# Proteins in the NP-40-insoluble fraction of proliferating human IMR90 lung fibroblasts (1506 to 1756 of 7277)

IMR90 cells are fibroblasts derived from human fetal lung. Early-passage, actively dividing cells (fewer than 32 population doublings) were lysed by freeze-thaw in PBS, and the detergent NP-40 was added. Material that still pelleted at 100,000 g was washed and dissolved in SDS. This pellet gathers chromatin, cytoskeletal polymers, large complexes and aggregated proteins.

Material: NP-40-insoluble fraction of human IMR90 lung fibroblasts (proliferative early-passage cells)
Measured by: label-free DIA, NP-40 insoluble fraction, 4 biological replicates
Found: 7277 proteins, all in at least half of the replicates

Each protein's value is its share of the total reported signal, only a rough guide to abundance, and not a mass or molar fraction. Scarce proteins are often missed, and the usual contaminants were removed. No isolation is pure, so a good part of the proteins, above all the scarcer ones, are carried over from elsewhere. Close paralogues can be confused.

1506. EXOC4 [Q96A65] [0.015%, annotated in: midbody and midbody ring]
1507. CMAS [Q8NFW8] [0.015%, annotated in: nucleus]
1508. HIBCH [Q6NVY1] [0.015%, annotated in: mitochondrion]
1509. GOSR2 [O14653] [0.015%, annotated in: Golgi and endoplasmic reticulum]
1510. OCIAD2 [Q56VL3] [0.015%, annotated in: endosome and mitochondrion]
1511. STRAP [Q9Y3F4] [0.015%, annotated in: cytoplasm and nucleus]
1512. KYAT3 [Q6YP21] [0.015%]
1513. MRPS14 [O60783] [0.015%, annotated in: mitochondrion]
1514. MLEC [Q14165] [0.015%, annotated in: endoplasmic reticulum]
1515. MRPL47 [Q9HD33] [0.015%, annotated in: mitochondrion]
1516. POLDIP3 [Q9BY77] [0.015%, annotated in: nucleus and cytoplasm]
1517. TACO1 [Q9BSH4] [0.015%, annotated in: mitochondrion]
1518. BTF3 [P20290] [0.015%, annotated in: cytoplasm and nucleus]
1519. SNRPC [P09234] [0.015%, annotated in: nucleus]
1520. LPCAT1 [Q8NF37] [0.015%, annotated in: endoplasmic reticulum and Golgi]
1521. CDC73 [Q6P1J9] [0.015%, annotated in: nucleus]
1522. PAFAH1B2 [P68402] [0.015%, annotated in: cytoplasm]
1523. PBXIP1 [Q96AQ6] [0.015%, annotated in: cytoplasm and cytoskeleton]
1524. CSNK2A2 [P19784] [0.015%, annotated in: nucleus and cytoplasm]
1525. PDXDC1 [Q6P996] [0.015%]
1526. TMEM109 [Q9BVC6] [0.015%, annotated in: nucleus and endoplasmic reticulum]
1527. RGN [Q15493] [0.015%, annotated in: cytoplasm]
1528. MYD88 [Q99836] [0.015%, annotated in: cytoplasm and nucleus]
1529. DDX46 [Q7L014] [0.015%, annotated in: nucleus and cajal body]
1530. NEMP1 [O14524] [0.015%, annotated in: nucleus]
1531. LPAR1 [Q92633] [0.015%, annotated in: cell surface and cell membrane]
1532. SLC25A4 [P12235] [0.015%, annotated in: mitochondrion and membrane]
1533. PRPF4 [O43172] [0.015%, annotated in: nucleus]
1534. DERL1 [Q9BUN8] [0.015%, annotated in: endoplasmic reticulum]
1535. U2SURP [O15042] [0.015%, annotated in: nucleus]
1536. ANKFY1 [Q9P2R3] [0.015%, annotated in: cytoplasm and endosome membrane]
1537. SLC25A13 [Q9UJS0] [0.015%, annotated in: mitochondrion]
1538. CUL2 [Q13617] [0.015%, annotated in: nucleus]
1539. BCL2L1 [Q07817] [0.015%, annotated in: mitochondrion and cytoplasmic vesicle]
1540. UACA [Q9BZF9] [0.015%, annotated in: nucleus and cytoplasm]
1541. FTSJ1 [Q9UET6] [0.015%, annotated in: cytoplasm and nucleus]
1542. CALCOCO1 [Q9P1Z2] [0.015%, annotated in: cytoplasm and nucleus]
1543. MOV10 [Q9HCE1] [0.015%, annotated in: cytoplasm and p-body]
1544. DCAF13 [Q9NV06] [0.015%, annotated in: nucleus and nucleolus]
1545. CDK9 [P50750] [0.015%, annotated in: nucleus and cytoplasm]
1546. GABARAP [O95166] [0.015%, annotated in: cytoplasmic vesicle and autophagosome membrane]
1547. DNAJB6 [O75190] [0.015%, annotated in: cytoplasm and perinuclear region]
1548. TMEM70 [Q9BUB7] [0.015%, annotated in: mitochondrion]
1549. FHIP2A [Q5W0V3] [0.015%]
1550. UPF1 [Q92900] [0.015%, annotated in: cytoplasm and p-body]
1551. BCAP31 [P51572] [0.015%, annotated in: endoplasmic reticulum]
1552. YBX1 [P67809] [0.015%, annotated in: cytoplasm and nucleus]
1553. DYNC1LI2 [O43237] [0.015%, annotated in: cytoplasm and cytoskeleton]
1554. SNRPF [P62306] [0.015%, annotated in: cytoplasm and cytosol]
1555. PDAP1 [Q13442] [0.015%]
1556. ABHD14B [Q96IU4] [0.015%, annotated in: cytoplasm and nucleus]
1557. GSK3A [P49840] [0.015%]
1558. HMGCS1 [Q01581] [0.015%, annotated in: cytoplasm]
1559. UBL5 [Q9BZL1] [0.015%, annotated in: cytoplasm and nucleus]
1560. RBBP7 [Q16576] [0.015%, annotated in: nucleus]
1561. DMAC2 [Q9NW81] [0.015%, annotated in: mitochondrion]
1562. LLGL1 [Q15334] [0.015%, annotated in: early endosome membrane and Golgi]
1563. PRAF2 [O60831] [0.015%, annotated in: endosome membrane]
1564. CENPB [P07199] [0.015%, annotated in: nucleus and chromosome]
1565. CUL4A [Q13619] [0.015%]
1566. PIGT [Q969N2] [0.015%, annotated in: endoplasmic reticulum]
1567. CAPZA2 [P47755] [0.015%]
1568. SNX9 [Q9Y5X1] [0.015%, annotated in: cytoplasmic vesicle membrane and cell membrane]
1569. GSTM3 [P21266] [0.015%, annotated in: cytoplasm]
1570. NT5DC2 [Q9H857] [0.015%, annotated in: cytoplasm]
1571. ORMDL2 [Q53FV1] [0.015%, annotated in: endoplasmic reticulum]
1572. ECPAS [Q5VYK3] [0.015%, annotated in: endoplasmic reticulum and endosome]
1573. RHOT2 [Q8IXI1] [0.015%, annotated in: mitochondrion]
1574. RBPMS [Q93062] [0.015%, annotated in: nucleus and cytoplasm]
1575. RFTN1 [Q14699] [0.015%, annotated in: cell membrane and cytoplasm]
1576. DNAJC13 [O75165] [0.015%, annotated in: early endosome and early endosome membrane]
1577. TM9SF3 [Q9HD45] [0.015%, annotated in: membrane]
1578. YIPF5 [Q969M3] [0.015%, annotated in: endoplasmic reticulum and Golgi]
1579. UBE3C [Q15386] [0.015%]
1580. JAGN1 [Q8N5M9] [0.015%, annotated in: endoplasmic reticulum]
1581. LUC7L [Q9NQ29] [0.015%]
1582. MRPS6 [P82932] [0.015%, annotated in: mitochondrion]
1583. NOTCH2 [Q04721] [0.015%, annotated in: cell membrane and nucleus]
1584. SFRP1 [Q8N474] [0.015%, annotated in: secreted]
1585. ALDOA [P04075] [0.015%, annotated in: cytoplasm and myofibril]
1586. NELFCD [Q8IXH7] [0.015%, annotated in: nucleus]
1587. HSPA14 [Q0VDF9] [0.015%, annotated in: cytoplasm and cytosol]
1588. WNT5A [P41221] [0.015%, annotated in: secreted and extracellular space]
1589. ATP5PD [O75947] [0.015%, annotated in: mitochondrion]
1590. ARL8A [Q96BM9] [0.015%, annotated in: late endosome membrane and lysosome]
1591. MCU [Q8NE86] [0.015%, annotated in: mitochondrion]
1592. WDR43 [Q15061] [0.015%, annotated in: nucleus and nucleolus]
1593. XPO6 [Q96QU8] [0.015%, annotated in: nucleus and cytoplasm]
1594. NCDN [Q9UBB6] [0.015%, annotated in: cytoplasm and cytosol]
1595. SRSF4 [Q08170] [0.015%, annotated in: nucleus]
1596. MON2 [Q7Z3U7] [0.015%, annotated in: early endosome membrane]
1597. RAP1A [P62834] [0.015%, annotated in: cell membrane and cytoplasm]
1598. DNAJC7 [Q99615] [0.015%, annotated in: cytoplasm and nucleus]
1599. TMOD2 [Q9NZR1] [0.015%, annotated in: cytoplasm and cytoskeleton]
1600. CISD2 [Q8N5K1] [0.015%, annotated in: endoplasmic reticulum and mitochondrion]
1601. DDX59 [Q5T1V6] [0.015%, detected in 2 of 4, annotated in: cytoplasm and nucleus]
1602. NDUFA2 [O43678] [0.015%, annotated in: mitochondrion]
1603. NSUN2 [Q08J23] [0.015%, annotated in: nucleus and nucleolus]
1604. CCDC47 [Q96A33] [0.015%, annotated in: endoplasmic reticulum and rough endoplasmic reticulum membrane]
1605. TCAF1 [Q9Y4C2] [0.015%, annotated in: cell membrane]
1606. ACIN1 [E7EQT4] [0.015%]
1607. EXOC7 [Q9UPT5] [0.015%, annotated in: cytoplasm and cytosol]
1608. IFI16 [Q16666] [0.015%, annotated in: nucleus and cytoplasm]
1609. PGP [A6NDG6] [0.015%]
1610. SYT11 [Q9BT88] [0.015%, annotated in: cytoplasmic vesicle membrane and perikaryon]
1611. CORO1A [P31146] [0.015%, annotated in: cytoplasm and cytoskeleton]
1612. ZMPSTE24 [O75844] [0.015%, annotated in: endoplasmic reticulum and nucleus]
1613. PLEKHF2 [Q9H8W4] [0.015%, annotated in: early endosome membrane and endoplasmic reticulum]
1614. MTMR9 [Q96QG7] [0.015%, annotated in: cytoplasm and cell projection]
1615. NOB1 [Q9ULX3] [0.015%, annotated in: nucleus]
1616. ARMC9 [Q7Z3E5] [0.015%, annotated in: cytoplasm and cytoskeleton]
1617. SON [P18583] [0.015%, annotated in: nucleus]
1618. CIP2A [Q8TCG1] [0.014%, annotated in: cytoplasm and chromosome]
1619. STC2 [O76061] [0.014%, annotated in: secreted]
1620. RND3 [P61587] [0.014%, annotated in: Golgi]
1621. PPP4R1 [Q8TF05] [0.014%]
1622. NOP9 [Q86U38] [0.014%]
1623. GOSR1 [O95249] [0.014%, annotated in: Golgi]
1624. EIF4A2 [Q14240] [0.014%]
1625. PODXL [O00592] [0.014%, annotated in: apical cell membrane and cell projection]
1626. PSMB2 [P49721] [0.014%, annotated in: cytoplasm and nucleus]
1627. YARS2 [Q9Y2Z4] [0.014%, annotated in: mitochondrion]
1628. MT-ND5 [P03915] [0.014%, annotated in: mitochondrion]
1629. RASA1 [P20936] [0.014%, annotated in: cytoplasm]
1630. RBM22 [Q9NW64] [0.014%, annotated in: nucleus and cytoplasm]
1631. HECTD1 [Q9ULT8] [0.014%]
1632. PC [P11498] [0.014%, annotated in: mitochondrion]
1633. CYP51A1 [Q16850] [0.014%, annotated in: endoplasmic reticulum and microsome membrane]
1634. RAB33B [Q9H082] [0.014%, annotated in: Golgi and preautophagosomal structure membrane]
1635. TSFM [P43897] [0.014%, annotated in: mitochondrion]
1636. NOC4L [Q9BVI4] [0.014%, annotated in: nucleus and nucleolus]
1637. ERH [P84090] [0.014%, annotated in: nucleus]
1638. PRKAA1 [Q13131] [0.014%, annotated in: cytoplasm and nucleus]
1639. MIF [P14174] [0.014%, annotated in: secreted and cytoplasm]
1640. PRPS1 [P60891] [0.014%]
1641. ORC5 [O43913] [0.014%, annotated in: nucleus and chromosome]
1642. PSTPIP2 [Q9H939] [0.014%, annotated in: cytoplasm and membrane]
1643. SCAMP2 [O15127] [0.014%, annotated in: Golgi and recycling endosome membrane]
1644. GLO1 [Q04760] [0.014%]
1645. GYS1 [P13807] [0.014%]
1646. SMCHD1 [A6NHR9] [0.014%, annotated in: chromosome]
1647. TPM4 [P67936] [0.014%, annotated in: cytoplasm and cytoskeleton]
1648. PSMA5 [P28066] [0.014%, annotated in: cytoplasm and nucleus]
1649. MTA2 [O94776] [0.014%, annotated in: nucleus]
1650. NOL7 [Q9UMY1] [0.014%, annotated in: nucleus and nucleolus]
1651. ERP29 [P30040] [0.014%, annotated in: endoplasmic reticulum and melanosome]
1652. CDK5RAP3 [Q96JB5] [0.014%, annotated in: endoplasmic reticulum and cytoplasm]
1653. RANBP2 [P49792] [0.014%, annotated in: nucleus and nuclear pore complex]
1654. RP2 [O75695] [0.014%, annotated in: cell membrane and cell projection]
1655. STEAP3 [Q658P3] [0.014%, annotated in: endosome membrane]
1656. ZFYVE21 [Q9BQ24] [0.014%, annotated in: cell junction and focal adhesion]
1657. GBF1 [A0A669KB10] [0.014%]
1658. MAP2K2 [P36507] [0.014%, annotated in: cytoplasm and membrane]
1659. RAP2C [Q9Y3L5] [0.014%, annotated in: cytoplasm and recycling endosome membrane]
1660. MAP4K5 [Q9Y4K4] [0.014%, annotated in: cytoplasm]
1661. PIP4P1 [Q86T03] [0.014%, annotated in: late endosome membrane and lysosome]
1662. ACAA1 [P09110] [0.014%, annotated in: peroxisome]
1663. MACROH2A2 [Q9P0M6] [0.014%, annotated in: nucleus and chromosome]
1664. LARS2 [Q15031] [0.014%, annotated in: mitochondrion]
1665. TMEM201 [Q5SNT2] [0.014%, annotated in: nucleus and cytoplasm]
1666. STT3B [Q8TCJ2] [0.014%, annotated in: endoplasmic reticulum]
1667. NUP153 [P49790] [0.014%, annotated in: nucleus and nuclear pore complex]
1668. PSIP1 [O75475] [0.014%, annotated in: nucleus]
1669. NUP98 [P52948] [0.014%, annotated in: nucleus and nuclear pore complex]
1670. MAP7D1 [Q3KQU3] [0.014%, annotated in: cytoplasm and cytoskeleton]
1671. KANK2 [Q63ZY3] [0.014%, annotated in: cytoplasm and mitochondrion]
1672. TRIP12 [Q14669] [0.014%, annotated in: nucleus and nucleoplasm]
1673. HJURP [Q8NCD3] [0.014%, annotated in: nucleus and nucleolus]
1674. CAPRIN1 [Q14444] [0.014%, annotated in: cytoplasm and cytoplasmic ribonucleoprotein granule]
1675. CBX3 [Q13185] [0.014%, annotated in: nucleus]
1676. PTEN [P60484] [0.014%, annotated in: cytoplasm and nucleus]
1677. COPS5 [Q92905] [0.014%, annotated in: cytoplasm and cytosol]
1678. KLC1 [Q07866] [0.014%, annotated in: cell projection and growth cone]
1679. POP7 [O75817] [0.014%, annotated in: nucleus and nucleolus]
1680. ZFR [Q96KR1] [0.014%, annotated in: nucleus and cytoplasm]
1681. RPP30 [P78346] [0.014%, annotated in: nucleus and nucleolus]
1682. EMC10 [Q5UCC4] [0.014%, annotated in: endoplasmic reticulum and secreted]
1683. TMEM30A [Q9NV96] [0.014%, annotated in: membrane and cell membrane]
1684. YARS1 [P54577] [0.014%, annotated in: cytoplasm and nucleus]
1685. DIMT1 [Q9UNQ2] [0.014%, annotated in: nucleus and nucleoplasm]
1686. LAMTOR1 [Q6IAA8] [0.014%, annotated in: lysosome and late endosome membrane]
1687. NOC2L [Q9Y3T9] [0.014%, annotated in: nucleus and nucleoplasm]
1688. LETM1 [O95202] [0.014%, annotated in: mitochondrion]
1689. QPCTL [Q9NXS2] [0.014%, annotated in: Golgi]
1690. DNAJC3 [Q13217] [0.014%, annotated in: endoplasmic reticulum]
1691. GRPEL2 [Q8TAA5] [0.014%, annotated in: mitochondrion]
1692. DDRGK1 [Q96HY6] [0.014%, annotated in: endoplasmic reticulum]
1693. SF3B2 [Q13435] [0.014%, annotated in: nucleus]
1694. SMTN [P53814] [0.014%, annotated in: cytoplasm and cytoskeleton]
1695. NUP35 [Q8NFH5] [0.014%, annotated in: nucleus and nuclear pore complex]
1696. EXOC1 [Q9NV70] [0.014%, annotated in: midbody and midbody ring]
1697. GLIPR2 [Q9H4G4] [0.014%, annotated in: Golgi]
1698. UTRN [P46939] [0.014%, annotated in: postsynaptic cell membrane and cytoplasm]
1699. MARCKS [P29966] [0.014%, annotated in: cell membrane and cytoplasm]
1700. SLC7A1 [P30825] [0.014%, annotated in: cell membrane]
1701. CIT [O14578] [0.014%, annotated in: cytoplasm]
1702. ABRAXAS2 [Q15018] [0.014%, annotated in: cytoplasm and nucleus]
1703. RINT1 [Q6NUQ1] [0.014%, annotated in: cytoplasm and endoplasmic reticulum]
1704. LLPH [Q9BRT6] [0.014%, annotated in: nucleus and nucleolus]
1705. NDC80 [O14777] [0.014%, annotated in: nucleus and chromosome]
1706. G3BP1 [Q13283] [0.014%, annotated in: cytoplasm and cytosol]
1707. PLEKHB2 [A0A0A0MSE9] [0.013%]
1708. UAP1L1 [Q3KQV9] [0.013%]
1709. NCAPH2 [Q6IBW4] [0.013%, annotated in: nucleus and chromosome]
1710. APRT [P07741] [0.013%, annotated in: cytoplasm]
1711. IARS2 [Q9NSE4] [0.013%, annotated in: mitochondrion]
1712. MRPS16 [Q9Y3D3] [0.013%, annotated in: mitochondrion]
1713. PTPN11 [Q06124] [0.013%, annotated in: cytoplasm and nucleus]
1714. MRPL37 [Q9BZE1] [0.013%, annotated in: mitochondrion]
1715. MRPL41 [Q8IXM3] [0.013%, annotated in: mitochondrion]
1716. EIF4B [P23588] [0.013%]
1717. SLC12A4 [Q9UP95] [0.013%, annotated in: cell membrane]
1718. TMED1 [Q13445] [0.013%, annotated in: cell membrane and endoplasmic reticulum]
1719. COL5A1 [P20908] [0.013%, annotated in: secreted and extracellular space]
1720. PROCR [Q9UNN8] [0.013%, annotated in: membrane]
1721. LRRC40 [Q9H9A6] [0.013%]
1722. MRE11 [P49959] [0.013%, annotated in: nucleus and chromosome]
1723. HNRNPAB [Q99729] [0.013%, annotated in: nucleus and cytoplasm]
1724. USP5 [P45974] [0.013%, annotated in: cytoplasm and stress granule]
1725. NUBP2 [Q9Y5Y2] [0.013%, annotated in: nucleus and cytoplasm]
1726. FBN1 [P35555] [0.013%, annotated in: secreted and extracellular space]
1727. DDX52 [Q9Y2R4] [0.013%, annotated in: nucleus and nucleolus]
1728. VPS51 [Q9UID3] [0.013%, annotated in: Golgi and recycling endosome]
1729. SLC39A7 [Q92504] [0.013%, annotated in: endoplasmic reticulum and Golgi]
1730. PCYOX1 [Q9UHG3] [0.013%, annotated in: lysosome]
1731. MIPEP [Q99797] [0.013%, annotated in: mitochondrion]
1732. PSMB3 [P49720] [0.013%, annotated in: cytoplasm and nucleus]
1733. KLC2 [Q9H0B6] [0.013%, annotated in: cytoplasm and cytoskeleton]
1734. GET3 [O43681] [0.013%, annotated in: cytoplasm and endoplasmic reticulum]
1735. SYMPK [Q92797] [0.013%, annotated in: cytoplasm and cytoskeleton]
1736. VPS33B [Q9H267] [0.013%, annotated in: late endosome membrane and lysosome]
1737. VASP [P50552] [0.013%, annotated in: cytoplasm and cytoskeleton]
1738. HBS1L [Q9Y450] [0.013%, annotated in: cytoplasm]
1739. SLC25A22 [Q9H936] [0.013%, annotated in: mitochondrion]
1740. ARHGEF1 [Q92888] [0.013%, annotated in: cytoplasm and membrane]
1741. PDIA5 [Q14554] [0.013%, annotated in: endoplasmic reticulum]
1742. KHSRP [Q92945] [0.013%, annotated in: nucleus and cytoplasm]
1743. COL18A1 [P39060] [0.013%, annotated in: secreted and extracellular space]
1744. KEAP1 [Q14145] [0.013%, annotated in: cytoplasm and nucleus]
1745. MRPL53 [Q96EL3] [0.013%, annotated in: mitochondrion]
1746. SCP2 [P22307] [0.013%, annotated in: peroxisome and cytoplasm]
1747. SACM1L [Q9NTJ5] [0.013%, annotated in: endoplasmic reticulum and Golgi]
1748. NDUFA8 [P51970] [0.013%, annotated in: mitochondrion]
1749. NCEH1 [Q6PIU2] [0.013%, annotated in: cell membrane and microsome]
1750. PRKD2 [Q9BZL6] [0.013%, annotated in: cytoplasm and cell membrane]
1751. ILVBL [A1L0T0] [0.013%, annotated in: endoplasmic reticulum]
1752. JUP [P14923] [0.013%, annotated in: cell junction and adherens junction]
1753. RBBP5 [Q15291] [0.013%, annotated in: nucleus]
1754. EIF2S2 [P20042] [0.013%, annotated in: cytoplasm and cytosol]
1755. LAMTOR2 [Q9Y2Q5] [0.013%, annotated in: late endosome membrane and lysosome]
1756. POLR2B [P30876] [0.013%, annotated in: nucleus]